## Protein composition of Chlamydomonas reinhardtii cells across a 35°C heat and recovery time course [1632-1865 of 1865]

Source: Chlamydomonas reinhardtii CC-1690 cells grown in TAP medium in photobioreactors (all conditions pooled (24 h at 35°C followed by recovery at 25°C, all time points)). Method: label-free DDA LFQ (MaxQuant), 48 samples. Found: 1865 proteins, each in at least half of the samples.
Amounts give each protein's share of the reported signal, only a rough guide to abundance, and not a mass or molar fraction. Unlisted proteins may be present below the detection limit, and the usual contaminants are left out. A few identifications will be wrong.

gene,protein name,share (ppm)
CHLRE_14g608800v5,Chlorophyll b reductase,20
CHLRE_06g279850v5,NAD(P)-binding domain-containing protein,20
CHLRE_10g439600v5,Protein ROOT HAIR DEFECTIVE 3 homolog,20
CHLRE_09g407250v5,Uncharacterized protein,19
CHLRE_15g635067v5,PBP domain-containing protein,19
CHLRE_02g116500v5,Carboxypeptidase,19
CHLRE_19g750697v5,RAP domain-containing protein,19
CHLRE_16g670800v5,Tubulin-specific chaperone A,19
CHLRE_12g496700v5,Uncharacterized protein,19
CHLRE_07g329650v5,DUF924 domain-containing protein,19
CHLRE_03g155001v5,isoamylase,19
CHLRE_06g283200v5,SET domain-containing protein,19
SEC63,,19
CHLRE_12g558650v5,Translation initiation factor eIF2B subunit delta,19
CHLRE_06g284650v5,Tyrosine specific protein phosphatases domain-containing protein,19
CHLRE_16g675450v5,Short-chain dehydrogenase/reductase,19
TLP1,,19
CHLRE_12g541600v5,Ysc84 actin-binding domain-containing protein,19
CHLRE_03g162150v5,Uncharacterized protein,19
VTE3,,19
PIN3,,19
CHLRE_12g553100v5,Enhancer of mRNA-decapping protein 4 C-terminal domain-containing protein,19
CHLRE_12g555500v5,Nicotinate-nucleotide--dimethylbenzimidazole phosphoribosyltransferase,19
CHLRE_16g679800v5,Dienelactone hydrolase domain-containing protein,19
CHLRE_09g396326v5,GYF domain-containing protein,18
CHLRE_12g559450v5,C2 domain-containing protein,18
CHLRE_10g432900v5,NADP-dependent oxidoreductase domain-containing protein,18
CHLRE_12g524300v5,Uncharacterized protein,18
AEP1,,18
PFK1,,18
CHLRE_02g142186v5,Uncharacterized protein,18
SLY1,,18
CHLRE_16g674950v5,Amine oxidase domain-containing protein,18
CHLRE_07g336200v5,ubiquitinyl hydrolase 1,18
CHLRE_13g578650v5,NAD(P)-binding domain-containing protein,18
CHLRE_01g038650v5,RRM domain-containing protein,18
CHLRE_10g454250v5,peptidylprolyl isomerase,18
CHLRE_09g402800v5,Uncharacterized protein,18
CHLRE_12g552850v5,GCVT N-terminal domain-containing protein,18
Cre17.g702150.t1.2,,18
CHLRE_06g264050v5,Ysc84 actin-binding domain-containing protein,18
CHLRE_02g085950v5,Uncharacterized protein,18
CHLRE_14g620350v5,"3,4-dihydroxy-2-butanone-4-phosphate synthase",18
PFD6,,18
CHLRE_19g750847v5,Band 7 domain-containing protein,18
CHLRE_10g461950v5,Proteasome subunit beta,18
FAP9,Intraflagellar transport protein 22,18
RSP3,Flagellar radial spoke protein 3,18
CHLRE_11g478240v5,COP9 signalosome complex subunit 4,18
CHLRE_12g529600v5,DNA-directed RNA polymerase subunit,17
CHLRE_16g663200v5,cGMP-dependent protein kinase,17
CHLRE_10g426400v5,Thioredoxin domain-containing protein,17
CHLRE_16g666050v5,Saccharopine dehydrogenase NADP binding domain-containing protein,17
CHLRE_16g664000v5,SET domain-containing protein,17
AOD1,,17
CHLRE_07g356850v5,UspA domain-containing protein,17
MCM3,,17
PSP1,,17
AAT2,,17
CHLRE_11g467755v5,NAD(P)-binding domain-containing protein,17
GDH2,,17
CHLRE_07g325762v5,ATPase AAA-type core domain-containing protein,17
CHLRE_07g334100v5,SEC7 domain-containing protein,17
CHLRE_14g619350v5,ATPase,17
CHLRE_12g499350v5,Uncharacterized protein,17
RPN7,,17
CHLRE_10g459600v5,CCAAT-binding factor domain-containing protein,17
CHLRE_04g213985v5,J domain-containing protein,17
CHLRE_02g095400v5,Brix domain-containing protein,17
CHLRE_12g508850v5,Uncharacterized protein,17
CHLRE_13g573900v5,Uncharacterized protein,17
RSP1,Flagellar radial spoke protein 1,17
SAC3,,16
FDX4,,16
CHLRE_05g235550v5,Uncharacterized protein,16
CHLRE_09g405450v5,Uncharacterized protein,16
CHLRE_10g459500v5,Nucleolar GTP-binding protein 1,16
CHLRE_01g034950v5,ABC transporter domain-containing protein,16
CHLRE_12g502200v5,Translation initiation factor eIF2B subunit epsilon,16
CHLRE_03g166050v5,Uncharacterized protein,16
DPE2,,16
NMT1,,16
RPL37a,,16
CHLRE_03g200050v5,EF-hand domain-containing protein,16
CHLRE_09g387000v5,Uncharacterized protein,16
CHLRE_03g155300v5,Pherophorin domain-containing protein,16
CHLRE_10g461900v5,NADP-dependent oxidoreductase domain-containing protein,16
CHLRE_02g147650v5,Mannose-6-phosphate isomerase,16
CHLRE_16g681238v5,TrmE-type G domain-containing protein,16
CHLRE_17g728100v5,Peptidase M20 dimerisation domain-containing protein,16
FDX6,,16
CHLRE_16g657550v5,Uncharacterized protein,16
CHLRE_13g577500v5,t-SNARE coiled-coil homology domain-containing protein,15
CHLRE_17g722650v5,Uncharacterized protein,15
CHLRE_03g192850v5,RNA cytidine acetyltransferase,15
CHLRE_17g709950v5,Uncharacterized protein,15
RAB23,,15
CHLRE_09g388750v5,SAC domain-containing protein,15
CHLRE_04g216350v5,NADP-dependent oxidoreductase domain-containing protein,15
RSP2,Flagellar radial spoke protein 2,15
CHLRE_02g101950v5,RRM domain-containing protein,15
FTR1,,15
CHLRE_11g467647v5,COP9 signalosome complex subunit 6,15
CHLRE_06g300800v5,Uncharacterized protein,15
CCR4,,15
CHLRE_17g741200v5,Microtubule-associated protein EB1,15
CHLRE_07g315700v5,peptidylprolyl isomerase,15
Cre-1.g2717007.t1.p1,,15
CHLRE_12g485550v5,hydroxymethylglutaryl-CoA lyase,15
CHLRE_04g225050v5,Protein TIC 20,15
CHLRE_17g717750v5,Uncharacterized protein,15
HPT2,,15
CHLRE_07g352800v5,tRNA ligase phosphodiesterase domain-containing protein,15
CHLRE_10g424900v5,Fe2OG dioxygenase domain-containing protein,15
CHLRE_14g616700v5,Uncharacterized protein,15
CHLRE_14g625500v5,Uncharacterized protein,14
PDF1B,,14
CHLRE_09g390604v5,Uncharacterized protein,14
PRM3,,14
CHLRE_07g323600v5,DUF3119 family protein,14
VTE4,,14
CHLRE_09g397512v5,Nucleotide exchange factor Fes1 domain-containing protein,14
CHLRE_05g238200v5,Uncharacterized protein,14
CHLRE_06g298950v5,Queuosine 5'-phosphate N-glycosylase/hydrolase,14
CHLRE_07g345500v5,Uncharacterized protein,14
CHLRE_17g721700v5,Uncharacterized protein,14
Cre05.g240550.t1.2,,14
CHLRE_03g207400v5,VWFA domain-containing protein,14
CHLRE_13g563150v5,Uncharacterized protein,14
CHLRE_03g206550v5,Uncharacterized protein,14
CHLRE_09g402100v5,Uncharacterized protein,14
CHLRE_01g028200v5,RNA helicase,14
CHLRE_17g727300v5,NADH:flavin oxidoreductase/NADH oxidase N-terminal domain-containing protein,13
CHLRE_17g699900v5,NADP-dependent oxidoreductase domain-containing protein,13
CHLRE_17g708100v5,Hypoxanthine phosphoribosyltransferase,13
CHLRE_12g558700v5,Nucleoside diphosphate kinase,13
MOB1,,13
CHLRE_06g261750v5,Uncharacterized protein,13
CHLRE_09g386700v5,Kinesin-like protein,13
CHLRE_10g419050v5,Uncharacterized protein,13
CHLRE_07g335700v5,Uncharacterized protein,13
CHLRE_12g549450v5,Fumarylacetoacetase-like C-terminal domain-containing protein,13
CHLRE_07g340900v5,Cytokinin riboside 5'-monophosphate phosphoribohydrolase,13
CHLRE_13g586050v5,Thioredoxin domain-containing protein,13
MSRA3,,13
CHLRE_13g562750v5,Uncharacterized protein,13
CHLRE_07g332500v5,Glycosyltransferase,13
CHLRE_06g304800v5,Epidermal growth factor receptor substrate 15,13
CHLRE_16g683081v5,YchJ-like middle NTF2-like domain-containing protein,12
CHLRE_10g454734v5,"Chlorophyll a-b binding protein, chloroplastic",12
CHLRE_01g048750v5,PROP1-like PPR domain-containing protein,12
DPY30,,12
CHLRE_02g075900v5,Uncharacterized protein,12
CHLRE_13g579850v5,Endoplasmic reticulum-Golgi intermediate compartment protein 3,12
CHLRE_01g024150v5,Uncharacterized protein,12
CHLRE_14g617100v5,Uncharacterized protein,12
CHLRE_06g278154v5,Non-canonical E2 ubiquitin-conjugating enzyme C-terminal domain-containing protein,12
CHLRE_17g739752v5,AAA+ ATPase domain-containing protein,12
CHLRE_13g579950v5,ER membrane protein complex subunit 2,12
CHLRE_12g538000v5,WW domain-containing protein,12
GPD2,,12
CHLRE_11g475050v5,Uncharacterized protein,12
CHLRE_01g011300v5,Carboxypeptidase,12
CHLRE_12g553700v5,DSBA-like thioredoxin domain-containing protein,12
CHLRE_11g474800v5,Ornithine aminotransferase,12
CHLRE_07g324550v5,Putative D-lactate dehydrogenase,11
CHLRE_13g571450v5,Cytochrome b5 heme-binding domain-containing protein,11
ANK1,,11
SLP3,,11
IFT52,,11
CHLRE_17g745697v5,Protein ENHANCED DISEASE RESISTANCE 2 C-terminal domain-containing protein,11
CHLRE_16g674800v5,Plastid lipid-associated protein/fibrillin conserved domain-containing protein,11
CHLRE_09g395650v5,Rieske-like [2Fe-2S] domain-containing protein,11
CHLRE_08g368500v5,Uncharacterized protein,11
CHLRE_01g063997v5,LsmAD domain-containing protein,11
IFT57,Intraflagellar transport protein 57,11
CHLRE_03g190150v5,Uncharacterized protein,11
CHLREDRAFT_32523,"Acyl-lipid (7-3)-desaturase, chloroplastic",11
SFA1,SF-assemblin,11
Cre01.g065822.t1.1,,11
CHLRE_17g728150v5,Uncharacterized protein,11
CHLRE_17g705550v5,THO complex subunit 5,11
CHLRE_13g570550v5,CMP/dCMP-type deaminase domain-containing protein,10
HIS6,,10
CHLRE_17g736650v5,Aminopeptidase N,10
CHLRE_02g082877v5,serine--tRNA ligase,10
CHLRE_03g146447v5,Uncharacterized protein,10
HCS1,,10
SEC23A,,10
CHLRE_06g298600v5,MYND-type domain-containing protein,9.9
CHLRE_04g215600v5,Thiol methyltransferase 2,9.9
CHLRE_07g319100v5,Prostaglandin E synthase 2,9.9
CHLRE_10g441000v5,TFIIS N-terminal domain-containing protein,9.8
CHLRE_16g687182v5,SAM domain-containing protein,9.8
Cre05.g248500.t1.2,,9.7
CHLRE_13g589167v5,Uncharacterized protein,9.6
CHLRE_09g396800v5,Uncharacterized protein,9.4
CHLRE_09g396624v5,RING-type domain-containing protein,9.3
AGO2,,9.3
IFT172,Intraflagellar transport protein 172,9.3
CHLRE_05g241100v5,Uncharacterized protein,9.2
CHLRE_16g675602v5,OST3/OST6 family protein,9.1
GAP2,,9.1
CHLRE_03g181250v5,NAD(P)-binding domain-containing protein,9.1
CHLRE_11g478100v5,SnoaL-like domain-containing protein,8.7
CHLRE_02g103000v5,Methyltransferase FkbM domain-containing protein,8.5
CHLRE_16g674050v5,Enoyl reductase (ER) domain-containing protein,8.5
ARH1,,8.5
CHLRE_13g578012v5,Methyltransferase small domain-containing protein,8.4
CHLRE_08g365600v5,thiamine phosphate synthase,8.3
CHLRE_16g663600v5,Major facilitator superfamily (MFS) profile domain-containing protein,8.2
CHLRE_09g413750v5,4-aminobutyrate aminotransferase,8.2
CHLRE_09g395880v5,Uncharacterized protein,8
CHLRE_03g207825v5,Translation initiation factor eIF2B subunit gamma,7.8
CHLRE_01g021650v5,Uncharacterized protein,7.8
CHLRE_16g671100v5,COP9 signalosome complex subunit 3,7.8
CHLRE_06g294450v5,NADP-dependent oxidoreductase domain-containing protein,7.2
CHLRE_01g030950v5,EKC/KEOPS complex subunit CGI121,7.1
CHLRE_10g435550v5,Deoxyhypusine hydroxylase,7.1
CHLRE_03g208100v5,RNB domain-containing protein,7
CHLRE_03g169150v5,RRM domain-containing protein,6.9
CHLRE_06g267350v5,Amidinotransferase,6.8
CHLRE_07g343850v5,Armadillo repeat-containing protein 6,6.7
CHLRE_01g069472v5,cysteine--tRNA ligase,6.7
CHLRE_13g607350v5,Carbonic anhydrase,6.7
Cre06.g296700.t1.2,,6.7
CHLRE_01g012450v5,HECT-type E3 ubiquitin transferase,6.4
CHLRE_02g141606v5,Dynein axonemal heavy chain 7,5.9
CHLRE_17g740700v5,Flagellar associated protein,5.9
XAB2,,5.7
CHLRE_16g695450v5,RRM domain-containing protein,5.6
CHLRE_02g117050v5,Protein kinase domain-containing protein,5.3
CHLRE_01g041100v5,SET domain-containing protein,4.8
RCL1,,4.2